Escherichia coli rpsE – Small ribosomal subunit protein uS5

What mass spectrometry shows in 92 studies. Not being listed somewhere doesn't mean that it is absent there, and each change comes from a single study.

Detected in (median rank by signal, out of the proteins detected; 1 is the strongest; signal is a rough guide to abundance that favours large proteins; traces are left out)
* cultured cells (Escherichia coli with Escherichia virus T7) [#17 of 2700 (1 study)]
* cultured cells (Escherichia coli with Escherichia phage hildybeyeler) [#17 of 2400 (1 study)]
* cultured cells (Escherichia coli with Eggerthella lenta) [#24 of 1300 (1 study)]
* biofilm [#36 of 2100 (2 studies, 36 to 37)]
* adhered cells [#34 of 1000 (1 study)]
* cultured cells [#44 of 1600 (73 studies, middle half 23 to 81)]
* cultured cells (Escherichia coli with Piromyces finnis) [#69 of 1600 (1 study)]
* SNU-C5 cells (Homo sapiens with Escherichia coli) [#2700 of 9100 (1 study)]

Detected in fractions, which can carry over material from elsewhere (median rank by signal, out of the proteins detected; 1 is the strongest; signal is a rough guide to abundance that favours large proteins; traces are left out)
* cultured cells, soluble fraction [#5 of 2100 (1 study)]
* cultured cells, 30S ribosomal particles [#7 of 1000 (1 study)]
* colony biofilm, outer membrane and extracellular matrix [#11 of 610 (1 study)]
* cultured cells, soluble high molecular weight fraction [#26 of 1800 (1 study)]
* cultured cells, 20S particles [#23 of 1100 (1 study)]
* cultured cells, 40S particles [#27 of 1000 (1 study)]
* cultured cells, Tris-soluble fraction [#26 of 830 (1 study)]
* cultured cells, membrane vesicles, gradient fraction 2 [#27 of 760 (1 study)]
* cultured cells, ribosomes [#24 of 460 (2 studies, 19 to 28)]
* cultured cells, 50S ribosomal particles [#33 of 860 (1 study)]
* cultured cells, insoluble fraction [#46 of 1500 (4 studies, 19 to 65)]
* cultured cells, inclusion bodies [#41 of 1100 (1 study)]
* cultured cells, biomineralized gold nanoparticles [#20 of 230 (1 study)]
* cultured cells, membrane vesicles, gradient fraction 11 [#61 of 1900 (1 study)]
* cultured cells, OOPS interphase [#57 of 1100 (1 study)]
* cultured cells, membrane vesicles, gradient fraction 10 [#63 of 1100 (1 study)]
* cultured cells, 50S ribosomal subunits [#48 of 560 (1 study)]
* cultured cells, membrane vesicles [#94 of 1500 (1 study)]
* cultured cells, membrane vesicles, gradient fraction 8 [#110 of 2000 (1 study)]
* cultured cells, membranes [#110 of 1600 (2 studies, 75 to 150)]
* cultured cells, extracellular vesicles [#81 of 660 (2 studies, 32 to 130)]
* cultured cells, membrane vesicles, gradient fraction 3 [#130 of 1600 (1 study)]
* cultured cells, protein aggregates [#160 of 2400 (1 study)]
* cultured cells, membrane vesicles, gradient fraction 7 [#170 of 2000 (1 study)]
* cultured cells, membrane vesicles, gradient fraction 6 [#200 of 2000 (1 study)]
* cultured cells, Tris/SDS-soluble fraction [#120 of 650 (1 study)]
* cultured cells, Tris/Triton X-100-soluble fraction [#140 of 820 (1 study)]
* cultured cells, membrane vesicles, gradient fraction 5 [#230 of 2000 (1 study)]
* cultured cells, membrane vesicles, gradient fraction 4 [#270 of 2000 (1 study)]

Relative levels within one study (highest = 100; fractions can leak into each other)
* fractions of cultured cells: membrane vesicles, gradient fraction 2 100, membrane vesicles, gradient fraction 11 50, membrane vesicles, gradient fraction 10 46, membrane vesicles 44, down to membrane vesicles, gradient fraction 4 25
* fractions of cultured cells: Tris-soluble fraction 100, Tris/Triton X-100-soluble fraction 33, Tris/SDS-soluble fraction 29

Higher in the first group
* 45 min outgrowth vs stationary phase (0 min) — Escherichia coli K-12 cells growing in LB — 2.7× (n=2)
* 90 min outgrowth vs stationary phase (0 min) — Escherichia coli K-12 cells growing in LB — 8.5× (n=2)
* corramycin (0.125x MIC) vs DMSO — Escherichia coli ATCC 25922 cells grown in LB to early stationary phase — 1.6× (n=4)
* glucose plus casamino acids vs glucose only, strain LY177 — Escherichia coli cells grown in M9 minimal medium — 1.8× (n=3)
* EPEC-0 infection (2 h) vs uninfected — human SNU-C5 colorectal cancer cells — 8.8× (n=2)
* EPEC-1 infection (2 h) vs uninfected — human SNU-C5 colorectal cancer cells — 45× (n=2)
* EPEC-2 infection (2 h) vs uninfected — human SNU-C5 colorectal cancer cells — 37× (n=2)
* EPEC-1 TirAA infection (2 h) vs uninfected — human SNU-C5 colorectal cancer cells — 55× (n=2)

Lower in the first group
* 20S particles vs 30S particles, both in rneΔMTS strain — 20S particles from sucrose gradients of Escherichia coli K-12 cells vs 30S ribosomal particles from sucrose gradients of Escherichia coli K-12 cells — 13× (n=3)
* early stationary phase vs exponential phase — OOPS interphase (protein-RNA adducts) from UV-cross-linked Escherichia coli K-12 DH5α cells grown in M9LB medium — 1.5× (n=3)
* RNase digestion vs no RNase — OOPS interphase (protein-RNA adducts) from UV-cross-linked Escherichia coli cells — 1.8× (n=4)
* K4M* strain vs K4e parental strain — engineered formatotrophic Escherichia coli K4 strains — 1.5× (n=3)
* evolved K4Me2 vs K4e parental strain — engineered formatotrophic Escherichia coli K4 strains — 1.5× (n=3)
* strain LY177 vs strain BW25113, both in glucose — Escherichia coli cells grown in M9 minimal medium — 1.8× (n=3)

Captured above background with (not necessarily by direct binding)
* RpoB-SPA pull-down vs untagged K12 mock pull-down — anti-FLAG pull-downs from Escherichia coli K12 lysate with TEV elution — 2.2× (n=3, technical repeats)

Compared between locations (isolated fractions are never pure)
* Tris/Triton X-100-soluble fraction vs Tris-soluble fraction — Escherichia coli K-12 MG1655 cells grown in LB to early stationary phase — 1.7× lower (n=3)
* Tris/SDS-soluble fraction vs Tris-soluble fraction — Escherichia coli K-12 MG1655 cells grown in LB to early stationary phase — 2.7× lower (n=3)
* outer membrane vesicles vs parent whole bacteria — Escherichia coli cultured cells — 9.7× higher (n=3)